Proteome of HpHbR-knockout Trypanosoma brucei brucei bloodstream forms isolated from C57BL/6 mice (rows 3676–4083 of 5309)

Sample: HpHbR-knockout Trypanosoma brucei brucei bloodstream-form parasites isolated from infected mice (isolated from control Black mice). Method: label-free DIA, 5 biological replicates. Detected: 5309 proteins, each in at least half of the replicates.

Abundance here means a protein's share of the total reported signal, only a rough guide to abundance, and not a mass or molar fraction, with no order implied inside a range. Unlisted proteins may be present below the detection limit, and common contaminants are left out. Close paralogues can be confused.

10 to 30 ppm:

| gene | protein name | organism |
| --- | --- | --- |
| Plg | Plasminogen | Mus musculus |
| Tb05.5K5.100 | Uncharacterized protein | Trypanosoma brucei |
| Tb09.v4.0015 | Uncharacterized protein | Trypanosoma brucei |
| Tb09.v4.0016 | expression site- associated gene (ESAG) protein, putative, expression site associated gene 5 (ESAG5) protein, putative, chrIX additional, unordered contigs | Trypanosoma brucei |
| Tb10.v4.0246 | TET-Associated Glycosyltransferase domain-containing protein | Trypanosoma brucei |
| Tb11.v5.0153 | BarP protein, putative |  |
| Tb11.v5.0170 | hypothetical protein, conserved |  |
| Tb11.v5.0289 | ubiquitin ligase, putative |  |
| Tb11.v5.0305 | TFIID-like protein, putative |  |
| Tb11.v5.0474 | protein kinase, putative |  |
| Tb11.v5.0512 | Rtr1/RPAP2 family, putative |  |
| Tb11.v5.0562 | Molybdopterin guanine dinucleotide synthesis protein B, putative |  |
| Tb927.1.1050 | Metallo-dependent phosphatase-like domain-containing protein | Trypanosoma brucei |
| Tb927.1.1170 | DNA-directed RNA polymerase 2, RPB12 subunit | Trypanosoma brucei |
| Tb927.1.1540 | Tubulin/FtsZ family, putative | Trypanosoma brucei |
| Tb927.1.1550 | tubulin-tyrosine ligase, putative | Trypanosoma brucei |
| Tb927.1.1720 | cyclophilin 15, putative | Trypanosoma brucei |
| Tb927.1.1910 | MORN repeat-containing protein | Trypanosoma brucei |
| Tb927.1.4450 | calcium-activated potassium channel, putative | Trypanosoma brucei |
| Tb927.10.10420 | monothiol glutaredoxin, putative |  |
| Tb927.10.10730 | RNA Interference Factor 5 |  |
| Tb927.10.10840 | Enriched in surface-labeled proteome protein 15 |  |
| Tb927.10.11070 | hypothetical protein, conserved |  |
| Tb927.10.11690 | YEATS family, putative |  |
| Tb927.10.11720 | Zinc finger CW-type protein 1 |  |
| Tb927.10.11730 | zinc finger protein family member, putative |  |
| Tb927.10.11990 | 60S ribosome subunit biogenesis protein NIP7, putative |  |
| Tb927.10.12670 | hypothetical protein, conserved |  |
| Tb927.10.13260 | 14-3-3 protein, putative |  |
| Tb927.10.13560 | mevalonate-diphosphate decarboxylase |  |
| Tb927.10.13660 | Domain of unknown function DUF21, putative |  |
| Tb927.10.14020 | hypothetical protein, conserved |  |
| Tb927.10.14190 | hypothetical protein, conserved |  |
| Tb927.10.14230 | hypothetical protein, conserved |  |
| Tb927.10.14280 | mitochondrial carrier protein |  |
| Tb927.10.14330 | Utp14 protein, putative |  |
| Tb927.10.14460 | leucine-rich repeat protein (LRRP), putative |  |
| Tb927.10.15200 | Predicted coiled-coil domain-containing protein (DUF2360), putative |  |
| Tb927.10.15940 | cation transporter, putative |  |
| Tb927.10.1810 | RING-H2 zinc finger, putative |  |
| Tb927.10.2000 | actin-like protein, putative |  |
| Tb927.10.2060 | hypothetical protein, conserved |  |
| Tb927.10.2200 | hypothetical protein, conserved |  |
| Tb927.10.2580 | Nucleolar protein 12 (25kDa), putative |  |
| Tb927.10.3020 | hypothetical protein, conserved |  |
| Tb927.10.3580 | Mitochondrial SSU ribosomal protein, putative |  |
| Tb927.10.3630 | THUMP domain-containing protein |  |
| Tb927.10.4580 | hypothetical protein, conserved |  |
| Tb927.10.5390 | hypothetical protein, conserved |  |
| Tb927.10.570 | Sec8 exocyst complex component specific domain containing protein, putative |  |
| Tb927.10.5850 | N-terminal region of Chorein, a TM vesicle-mediated sorter, putative |  |
| Tb927.10.5890 | Galactose oxidase, central domain containing protein, putative |  |
| Tb927.10.6590 | hypothetical protein, conserved |  |
| Tb927.10.7010 | COP9 signalosome complex subunit 3, putative |  |
| Tb927.10.7360 | ATP-binding cassette protein, putative |  |
| Tb927.10.7540 | VRR-NUC domain containing protein, putative |  |
| Tb927.10.7600 | Centrosomal protein POC5, putative |  |
| Tb927.10.8730 | ABC1 family, putative |  |
| Tb927.10.9025 | hypothetical protein |  |
| Tb927.10.9050 | pseudouridine synthase TruD, putative |  |
| Tb927.10.9130 | pre-mRNA splicing factor ATP-dependent RNA helicase, putative |  |
| Tb927.10.940 | hypothetical protein, conserved |  |
| Tb927.11.10230 | RNA polymerase-associated protein CDC73, putative |  |
| Tb927.11.10740 | vacuolar sorting-associated protein-like, putative |  |
| Tb927.11.11640 | DNA replication licensing factor MCM6 |  |
| Tb927.11.12870 | hypothetical protein, conserved |  |
| Tb927.11.13910 | NADH dehydrogenase (ubiquinone) 1 alpha subcomplex subunit, putative |  |
| Tb927.11.14150 | pre-mRNA splicing factor, putative |  |
| Tb927.11.14390 | hypothetical protein, conserved |  |
| Tb927.11.14570 | LicD family, putative |  |
| Tb927.11.15675 | hypothetical protein |  |
| Tb927.11.16470 | SUMO-interacting motif-containing protein |  |
| Tb927.11.16640 | Uncharacterised protein family UPF0564, putative |  |
| Tb927.11.1770 | hypothetical protein, conserved |  |
| Tb927.11.2150 | hypothetical protein, conserved |  |
| Tb927.11.2240 | hypothetical protein, conserved |  |
| Tb927.11.2580 | Present in the outer mitochondrial membrane proteome 11 |  |
| Tb927.11.3550 | XPA-interacting protein, putative |  |
| Tb927.11.360 | ATP-binding protein, putative |  |
| Tb927.11.3820 | hypothetical protein, conserved |  |
| Tb927.11.3940 | hypothetical protein, conserved |  |
| Tb927.11.4190 | Metallopeptidase family M24, putative |  |
| Tb927.11.450 | hypothetical protein, conserved |  |
| Tb927.11.4710 | hypothetical protein, conserved |  |
| Tb927.11.4720 | hypothetical protein, conserved |  |
| Tb927.11.5080 | hypothetical protein, conserved |  |
| Tb927.11.5260 | SWI/SNF-related matrix-associated actin-dependent regulator of chromatin subfamily A-like protein, putative |  |
| Tb927.11.5410 | SUMO-interacting motif-containing protein |  |
| Tb927.11.5500 | Mitochondrial SSU ribosomal protein, putative |  |
| Tb927.11.5730 | pre-mRNA-splicing factor ATP-dependent RNA helicase, putative |  |
| Tb927.11.5780 | DNA-directed RNA polymerase, mitochondrial |  |
| Tb927.11.5870 | PHD finger/ GNAT domain protein 5 |  |
| Tb927.11.6080 | hypothetical protein, conserved |  |
| Tb927.11.6980 | Phosphoenolpyruvate carboxykinase, related |  |
| Tb927.11.7160 | cdc2-related kinase 8, putative |  |
| Tb927.11.750 | DNA repair protein, putative |  |
| Tb927.11.8290 | DIS3-like exonuclease, putative |  |
| Tb927.11.8730 | Cell division control protein 48, putative |  |
| Tb927.11.9300 | Domain of unknown function (DUF3342), putative |  |
| Tb927.11.950 | RNA-binding protein, putative |  |
| Tb927.11.9520 | DNA topoisomerase III, putative |  |
| Tb927.11.9540 | hypothetical protein, conserved |  |
| Tb927.2.2090 | SUMO-interacting motif-containing protein |  |
| Tb927.2.2940 | MICOS complex subunit 32 |  |
| Tb927.2.6150 | adenosine transporter 2 |  |
| Tb927.3.1450 | CorA-like Mg2+ transporter protein, putative |  |
| Tb927.3.2010 | hypothetical protein, conserved |  |
| Tb927.3.2200 | TPR repeat, putative |  |
| Tb927.3.2350 | PHD finger domain protein 6 |  |
| Tb927.3.3180 | Nucleoporin NUP98 |  |
| Tb927.3.3230 | NOL1/NOP2/sun family, putative |  |
| Tb927.3.3840 | Family of unknown function (DUF572), putative |  |
| Tb927.3.4510 | hypothetical protein, conserved |  |
| Tb927.3.4580 | hypothetical protein, conserved |  |
| Tb927.3.4610 | Right handed beta helix region, putative |  |
| Tb927.3.4890 | ubiquinone biosynthesis protein COQ7 homolog, putative |  |
| Tb927.4.1110 | hypothetical protein, conserved |  |
| Tb927.4.1650 | hypothetical protein, conserved |  |
| Tb927.4.2170 | hypothetical protein, conserved |  |
| Tb927.4.2400 | kelch domain-containing protein |  |
| Tb927.4.2540 | Neural precursor cell-expressed, developmently downregulated 8 |  |
| Tb927.4.3130 | Component of motile flagella 18 |  |
| Tb927.4.4120 | Cleavage stimulating factor 64, putative |  |
| Tb927.4.4250 | UDP-Gal or UDP-GlcNAc-dependent glycosyltransferase, putative |  |
| Tb927.4.4300 | NADH dehydrogenase (ubiquinone) 1 beta subcomplex subunit, putative |  |
| Tb927.4.5110 | kinetoplastid kinetochore protein 8 |  |
| Tb927.5.1340 | pre-mRNA splicing factor, putative |  |
| Tb927.5.2330 | hypothetical protein, conserved |  |
| Tb927.5.3070 | Zinc finger, C3HC4 type (RING finger), putative |  |
| Tb927.5.3100 | hypothetical protein |  |
| Tb927.5.3730 | hypothetical protein, conserved |  |
| Tb927.5.3940 | helicase, putative |  |
| Tb927.5.4310 | GTP-binding protein, putative |  |
| Tb927.5.4320 | Pre-mRNA polyadenylation factor FIP1 |  |
| Tb927.5.490 | methyltransferase, putative |  |
| Tb927.6.1200 | RNA-editing substrate binding complex protein RESC16 |  |
| Tb927.6.190 | receptor-type adenylate cyclase GRESAG 4, putative |  |
| Tb927.6.2840 | Serine/threonine-protein kinase RIO2, putative |  |
| Tb927.6.2920 | Rad17 cell cycle checkpoint protein, putative |  |
| Tb927.6.2970 | pseudouridine synthase A-like protein, putative |  |
| Tb927.6.3020 | hypothetical protein, conserved |  |
| Tb927.6.3240 | Flagellar pocket collar protein BILBO2 |  |
| Tb927.6.3510 | tRNA modification enzyme, putative |  |
| Tb927.6.4230 | hypothetical protein, conserved |  |
| Tb927.6.4330 | telomere-associated protein |  |
| Tb927.6.4350 | ribosomal RNA assembly protein, putative |  |
| Tb927.6.4470 | Inactive S-adenosylmethionine decarboxylase prozyme | Trypanosoma brucei |
| Tb927.6.4600 | ATP-dependent RNA helicase, putative, pre-mRNA splicing factor ATP-dependent RNA helicase, putative |  |
| Tb927.6.5150 | hypothetical protein, conserved |  |
| Tb927.7.1080 | hypothetical protein, conserved |  |
| Tb927.7.1190 | regulator of chromosome condensation, putative |  |
| Tb927.7.3000 | kinesin KINX1B |  |
| Tb927.7.3270 | hypothetical protein, conserved |  |
| Tb927.7.330 | Thioesterase-like superfamily, putative |  |
| Tb927.7.3380 | Ribosomal L28e protein family/Mak16 protein C-terminal region, putative |  |
| Tb927.7.3640 | hypothetical protein, conserved |  |
| Tb927.7.3890 | hypothetical protein, conserved |  |
| Tb927.7.4800 | hypothetical protein, conserved |  |
| Tb927.7.5110 | hypothetical protein, conserved |  |
| Tb927.7.5150 | hypothetical protein, conserved |  |
| Tb927.7.5850 | hypothetical protein, conserved |  |
| Tb927.7.6210 | hypothetical protein, conserved |  |
| Tb927.7.6310 | polo-like protein kinase |  |
| Tb927.7.6800 | LSU ribosomal protein, mitochondrial, putative |  |
| Tb927.7.910 | hypothetical protein, conserved |  |
| Tb927.8.2020 | agmatinase, putative |  |
| Tb927.8.2300 | Cardiolipin-dependent protein 25kDa |  |
| Tb927.8.2970 | hypothetical protein, conserved |  |
| Tb927.8.3380 | succinate dehydrogenase iron-sulfur subunit |  |
| Tb927.8.3460 | Ring finger domain containing protein, putative |  |
| Tb927.8.3860 | cytosolic iron-sulfur protein assembly 1 |  |
| Tb927.8.4290 | Ribosome biogenesis protein Nop16, putative |  |
| Tb927.8.4840 | kinesin, putative |  |
| Tb927.8.5280 | mitochondrial ribosomal protein s34 |  |
| Tb927.8.5980 | TFIIH basal transcription factor complex helicase subunit, putative, DNA excision repair protein, Transcription factor II H complex, XPD subunit, putative |  |
| Tb927.8.6090 | ubiquitin-conjugating enzyme E2, putative, ubiquitin carrier protein, putative, ubiquitin-protein ligase, putative |  |
| Tb927.8.6260 | hypothetical protein, conserved |  |
| Tb927.8.6290 | hypothetical protein, conserved |  |
| Tb927.8.6850 | Zinc finger, C3HC4 type (RING finger)/EF-hand domain pair, putative |  |
| Tb927.8.7570 | tRNA-dihydrouridine synthase 1, putative |  |
| Tb927.8.800 | proteasome activator complex subunit 4, putative |  |
| Tb927.8.8070 | conserved protein |  |
| Tb927.8.8140 | small GTP-binding rab protein, putative |  |
| Tb927.8.830 | Protein of unknown function (DUF3608), putative |  |
| Tb927.9.10080 | phosphatidylserine decarboxylase, putative |  |
| Tb927.9.10200 | hypothetical protein, conserved |  |
| Tb927.9.13540 | hypothetical protein, conserved |  |
| Tb927.9.13620 | autophagy-related protein 2, putative |  |
| Tb927.9.14180 | chaperone protein DnaJ, putative |  |
| Tb927.9.1540 | protein phosphatase 2B, putative |  |
| Tb927.9.3030 | hypothetical protein, conserved |  |
| Tb927.9.3480 | U5Cwc21 small nuclear ribonucleoprotein |  |
| Tb927.9.3800 | kinetoplastid kinetochore protein 18 |  |
| Tb927.9.4820 | calcium/potassium channel (CAKC), putative |  |
| Tb927.9.4940 | presenilin-like aspartic peptidase, clan AD, family A22A, putative, presenilin-like aspartic peptidase, putative |  |
| Tb927.9.5220 | conserved protein |  |
| Tb927.9.5390 | hypothetical protein, conserved |  |
| Tb927.9.6310 | ABC transporter, putative |  |
| Tb927.9.6720 | Putative methyltransferase, putative |  |
| Tb927.9.7160 | hypothetical protein, conserved |  |
| Tb927.9.9080 | Present in the outer mitochondrial membrane proteome 5 |  |
| Tb927.9.9970 | Small nuclear RNA gene activation protein (SNAP) 50 |  |
| Ubb/Ubc/Rps27a/… | Polyubiquitin-B | Mus musculus |

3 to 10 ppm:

| gene | description | matched species |
| --- | --- | --- |
| Ahcy | Adenosylhomocysteinase | Mus musculus |
| Cfh | Complement factor H | Mus musculus |
| H2F1 | REH2-associated factor 1 | Trypanosoma brucei |
| LOC533307 | Tubulin/FtsZ 2-layer sandwich domain-containing protein |  |
| Serpina1d | Alpha-1-antitrypsin 1-4 | Mus musculus |
| Tb05.5K5.20 | hypothetical protein, conserved |  |
| Tb09.v4.0058 | C-type lectin domain-containing protein | Trypanosoma brucei |
| Tb10.v4.0043 | branched-chain alpha-keto acid dehydrogenase e1-beta subunit precursor, putative, chrX additional, unordered contigs |  |
| Tb11.v5.0161 | conserved hypothetical protein, putative |  |
| Tb11.v5.0168 | FHA domain containing protein, putative |  |
| Tb11.v5.0253 | major facilitator superfamily, putative |  |
| Tb11.v5.0372 | Uncharacterized protein | Trypanosoma brucei |
| Tb11.v5.0452 | GTPase activating protein, putative |  |
| Tb11.v5.0500 | 2-oxoisovalerate dehydrogenase alpha subunit, putative |  |
| Tb11.v5.1022 | protein kinase, putative |  |
| Tb927.1.1220 | RWD domain-containing protein | Trypanosoma brucei |
| Tb927.1.1530 | STE group serine/threonine-protein kinase, putative | Trypanosoma brucei |
| Tb927.1.1750 | conserved protein, unknown function | Trypanosoma brucei |
| Tb927.1.3800 | Present in the outer mitochondrial membrane proteome 18 | Trypanosoma brucei |
| Tb927.1.4010 | primase 2 | Trypanosoma brucei |
| Tb927.1.4220 | Ydr279p protein family (RNase H2 complex component), putative |  |
| Tb927.1.4420 | ABC transporter, putative | Trypanosoma brucei |
| Tb927.10.10120 | hypothetical protein, conserved |  |
| Tb927.10.10130 | RNA-editing substrate binding complex protein RESC8 |  |
| Tb927.10.11550 | hypothetical protein, conserved |  |
| Tb927.10.11810 | hypothetical protein, conserved |  |
| Tb927.10.13150 | hypothetical protein, conserved |  |
| Tb927.10.13540 | RNA-binding protein, putative |  |
| Tb927.10.13680 | lipase domain protein, putative |  |
| Tb927.10.14130 | SRP19 protein, putative |  |
| Tb927.10.15960 | tetratricopeptide repeat, putative |  |
| Tb927.10.1600 | Aminoacyltransferase ATEL1, putative |  |
| Tb927.10.1740 | cAMP response protein 5 |  |
| Tb927.10.2250 | ubiquitin-conjugating enzyme variant Kua homologue, putative |  |
| Tb927.10.2410 | MSP-C, putative |  |
| Tb927.10.2520 | PrimPol-like protein 2 |  |
| Tb927.10.2720 | hypothetical protein, conserved |  |
| Tb927.10.3110 | DNA primase large subunit, putative |  |
| Tb927.10.340 | mitochondrial structure specific endonuclease I (SSE-1), putative |  |
| Tb927.10.3590 | hypothetical protein, conserved |  |
| Tb927.10.4170 | hypothetical protein, conserved |  |
| Tb927.10.4930 | protein phosphatase 2C, putative |  |
| Tb927.10.5740 | Protein of unknown function (DUF778), putative |  |
| Tb927.10.5820 | predicted RanGDP binding protein |  |
| Tb927.10.6170 | hypothetical protein, conserved |  |
| Tb927.10.6390 | hypothetical protein, conserved |  |
| Tb927.10.7490 | cullin 2, putative |  |
| Tb927.10.7760 | hypothetical protein, conserved |  |
| Tb927.10.8360 | Poly(A)-specific ribonuclease PARN-2 |  |
| Tb927.10.8870 | Paraflagellar rod (PFR) assembly factor 1 |  |
| Tb927.10.9020 | Gcd10p family, putative |  |
| Tb927.10.9120 | hypothetical protein, conserved |  |
| Tb927.10.9750 | ubiquitin-protein ligase, putative |  |
| Tb927.10.9770 | gamma-tubulin complex component 2 |  |
| Tb927.10.9870 | Component of motile flagella 12 |  |
| Tb927.11.10250 | hypothetical protein, conserved |  |
| Tb927.11.10570 | LSU ribosomal protein, mitochondrial, putative |  |
| Tb927.11.10610 | hypothetical protein, conserved |  |
| Tb927.11.11050 | hypothetical protein, conserved |  |
| Tb927.11.11300 | hypothetical protein, conserved |  |
| Tb927.11.12270 | drug resistence protein, putative |  |
| Tb927.11.12630 | hypothetical protein, conserved |  |
| Tb927.11.12970 | hypothetical protein, conserved |  |
| Tb927.11.13120 | PUB domain containing protein, putative |  |
| Tb927.11.13570 | hypothetical protein, conserved |  |
| Tb927.11.13580 | ubiquinone biosynthesis protein-like protein |  |
| Tb927.11.14410 | Ankyrin repeats (3 copies), putative |  |
| Tb927.11.14740 | YqaJ-like viral recombinase domain containing protein, putative |  |
| Tb927.11.16330 | hypothetical protein, conserved |  |
| Tb927.11.1970 | hypothetical protein, conserved |  |
| Tb927.11.2890 | hypothetical protein, conserved |  |
| Tb927.11.3140 | dual specificity tyrosine-phosphorylation-regulated kinase 2, putative |  |
| Tb927.11.3330 | hypothetical protein, conserved |  |
| Tb927.11.3630 | nucleobase/nucleoside transporter 8.3 |  |
| Tb927.11.3840 | hypothetical protein, conserved |  |
| Tb927.11.5100 | hypothetical protein, conserved |  |
| Tb927.11.5270 | ubiquitin carboxyl-terminal hydrolase, putative |  |
| Tb927.11.5570 | DNA replication licensing factor MCM5 |  |
| Tb927.11.5620 | SUMO-interacting motif-containing protein |  |
| Tb927.11.5630 | hypothetical protein, conserved |  |
| Tb927.11.7190 | RNA-binding protein, putative |  |
| Tb927.11.7590 | Tripartite attachment complex associated protein 110 |  |
| Tb927.11.8240 | TPR repeat, putative |  |
| Tb927.11.8280 | hypothetical protein, conserved |  |
| Tb927.11.8370 | Nucleus and spindle associated protein 1 |  |
| Tb927.11.8820 | glutathionylspermidine synthetase, putative |  |
| Tb927.11.9480 | tubulin binding cofactor c, putative |  |
| Tb927.11.9665 | hypothetical protein |  |
| Tb927.2.2020 | expression site-associated gene 3 (ESAG3) protein, putative |  |
| Tb927.2.3440 | cysteine peptidase, Clan CA, family C51, putative |  |
| Tb927.2.3610 | mitochondrial ATP synthase subunit g |  |
| Tb927.2.4380 | NADH dehydrogenase (ubiquinone) 1 alpha subcomplex subunit, putative |  |
| Tb927.2.5040 | MORN repeat, putative |  |
| Tb927.2.5890 | hypothetical protein, conserved |  |
| Tb927.3.1100 | exonuclease, putative |  |
| Tb927.3.1750 | Mad2-like HORMA domain containing protein |  |
| Tb927.3.2020 | kinesin, putative |  |
| Tb927.3.2710 | 6-phosphofructo-2-kinase 2 |  |
| Tb927.3.3510 | hypothetical protein, conserved |  |
| Tb927.3.4210 | hypothetical protein, conserved |  |
| Tb927.3.4470 | EF-hand domain-containing protein |  |
| Tb927.3.5260 | hypothetical protein, conserved |  |
| Tb927.3.5610 | Mitochondrial ribosomal protein L3 |  |
| Tb927.3.800 | Vacuolar iron transporter 1, putative |  |
| Tb927.4.1180 | Programmed cell death protein 2, C-terminal putative domain containing protein, putative |  |
| Tb927.4.1350 | glyoxalase II |  |
| Tb927.4.1360 | Glucose-6-phosphate 1-epimerase, putative |  |
| Tb927.4.1380 | D-Tyr-tRNA(Tyr) deacylase, putative |  |
| Tb927.4.1700 | CK1/TTBK protein kinase, putative |  |
| Tb927.4.1750 | hypothetical protein, conserved |  |
| Tb927.4.2130 | hypothetical protein, conserved |  |
| Tb927.4.2240 | Aminotransferase class IV, putative |  |
| Tb927.4.2290 | glucose transporter, putative |  |
| Tb927.4.2590 | hypothetical protein, conserved |  |
| Tb927.4.2620 | hypothetical protein, conserved |  |
| Tb927.4.3170 | hypothetical protein, conserved |  |
| Tb927.4.320 | Eukaryotic protein of unknown function (DUF914), putative |  |
| Tb927.4.3540 | hypothetical protein, conserved |  |
| Tb927.4.370 | hypothetical protein, conserved |  |
| Tb927.4.3900 | zinc finger protein, C2H2 type, putative |  |
| Tb927.4.4060 | hypothetical protein, conserved |  |
| Tb927.4.4090 | hypothetical protein, conserved |  |
| Tb927.4.4790 | hypothetical protein, conserved |  |
| Tb927.4.480 | Cullin binding, putative |  |
| Tb927.5.1010 | hypothetical protein, conserved |  |
| Tb927.5.1020 | disulfide isomerase, putative |  |
| Tb927.5.1600 | hypothetical protein, conserved |  |
| Tb927.5.1910 | hypothetical protein, conserved |  |
| Tb927.5.2150 | hypothetical protein, conserved |  |
| Tb927.5.2460 | hypothetical protein, conserved |  |
| Tb927.5.2860 | Protein of unknown function (DUF2453), putative |  |
| Tb927.5.2880 | chaperone protein DnaJ, putative |  |
| Tb927.5.2890 | AAA domain (dynein-related subfamily)/von Willebrand factor type A domain containing protein, putative |  |
| Tb927.5.2980 | Exocyst complex component Sec3, putative |  |
| Tb927.5.2990 | hypothetical protein, conserved |  |
| Tb927.5.3570 | hypothetical protein, conserved |  |
| Tb927.5.3880 | hypothetical protein, conserved |  |
| Tb927.5.4120 | LSU ribosomal protein, mitochondrial, putative |  |
| Tb927.5.530 | hypothetical protein, conserved |  |
| Tb927.5.830 | Tripartite attachment complex protein 65 |  |
| Tb927.6.1440 | LSU ribosomal protein, mitochondrial, putative |  |
| Tb927.6.1760 | KU80 protein |  |
| Tb927.6.1780 | mitogen activated protein kinase 4, putative |  |
| Tb927.6.2570 | SUMO-interacting motif-containing protein |  |
| Tb927.6.2730 | zinc finger protein, FYVE/PHD-type, putative |  |
| Tb927.6.2760 | Basal body protein |  |
| Tb927.6.3070 | hypothetical protein, conserved |  |
| Tb927.6.3170 | hypothetical protein, conserved |  |
| Tb927.6.3340 | Domain of unknown function (DUF814), putative |  |
| Tb927.6.3760 | kinetoplastid kinetochore protein 15 |  |
| Tb927.6.4510 | hypothetical protein, conserved |  |
| Tb927.6.820 | Pumilio homology domain family member 4 |  |
| Tb927.7.220 | CDP-DAG synthase |  |
| Tb927.7.2520 | Uncharacterised protein family UPF0066, putative |  |
| Tb927.7.2770 | hypothetical protein, conserved |  |
| Tb927.7.3820 | hypothetical protein, conserved |  |
| Tb927.7.3990 | mitochondrial DNA polymerase I protein C |  |
| Tb927.7.4090 | CMGC/DYRK protein kinase, putative |  |
| Tb927.7.4360 | hypothetical protein, conserved |  |
| Tb927.7.4620 | mitoribosome receptor MBA1-like protein |  |
| Tb927.7.5090 | condensin complex subunit 2, putative |  |
| Tb927.7.5615 | hypothetical protein |  |
| Tb927.7.5830 | hypothetical protein, conserved |  |
| Tb927.7.6690 | Trypanosoma specific protein, unknown function |  |
| Tb927.8.1450 | hypothetical protein, conserved |  |
| Tb927.8.1470 | Present in the outer mitochondrial membrane proteome 38 |  |
| Tb927.8.1480 | RAVE protein 1 C terminal, putative |  |
| Tb927.8.1530 | Golgi pH regulator, putative |  |
| Tb927.8.1720 | phosphatidylglycerolphosphate synthase, mitochondrial |  |
| Tb927.8.1900 | hypothetical protein, conserved |  |
| Tb927.8.2220 | zinc finger protein, C3HC4 RING-type, putative |  |
| Tb927.8.2580 | exocyst complex component Sec10, putative |  |
| Tb927.8.2610 | 5-methyltetrahydropteroyltriglutamate-homocysteine S-methyltransferase, putative |  |
| Tb927.8.2650 | Mitoribosomal SSU assembly factor 20 |  |
| Tb927.8.4170 | RNA-binding protein, putative |  |
| Tb927.8.4410 | ARP2/3 complex subunit, putative |  |
| Tb927.8.5320 | hypothetical protein, conserved |  |
| Tb927.8.5410 | hypothetical protein, conserved |  |
| Tb927.8.5620 | ubiquitin carboxyl-terminal hydrolase, putative |  |
| Tb927.8.5770 | Elongator-like Protein 3a |  |
| Tb927.8.5890 | histone chaperone ASF1B |  |
| Tb927.8.600 | Bucentaur or craniofacial development, putative |  |
| Tb927.8.6140 | Galactose oxidase, central domain/Kelch motif containing protein, putative |  |
| Tb927.8.6470 | SET domain protein 23 |  |
| Tb927.8.6800 | hypothetical protein, conserved |  |
| Tb927.8.7440 | lipase, putative |  |
| Tb927.8.7890 | receptor-type adenylate cyclase GRESAG 4, putative |  |
| Tb927.9.10140 | Uncharacterised conserved protein, putative |  |
| Tb927.9.10680 | RNA polymerase III RPC4, putative |  |
| Tb927.9.11040 | mitochondrial carrier protein |  |
| Tb927.9.11740 | cyclophilin type peptidyl-prolyl cis-trans isomerase, putative |  |
| Tb927.9.11880 | Mitochondrial SSU ribosomal protein, putative |  |
| Tb927.9.11890 | hypothetical protein, conserved |  |
| Tb927.9.12490 | WD40 repeat-containing protein |  |
| Tb927.9.13290 | hypothetical protein, conserved |  |
| Tb927.9.15230 | hypothetical protein, conserved |  |
| Tb927.9.2160 | hypothetical protein, conserved |  |
| Tb927.9.2630 | hypothetical protein, conserved |  |
| Tb927.9.3600 | Galactoside alpha-(1,2)-fucosyltransferase 1 |  |
| Tb927.9.3650 | Kinesin-13 1 |  |
| Tb927.9.4300 | PRP3, putative |  |
| Tb927.9.4310 | tricarboxylate carrier, putative |  |
| Tb927.9.7710 | hypothetical protein, conserved |  |
| Tb927.9.8610 | Transcriptional repressor TCF25, putative |  |
| Ywhaz | 14-3-3 protein zeta/delta | Mus musculus |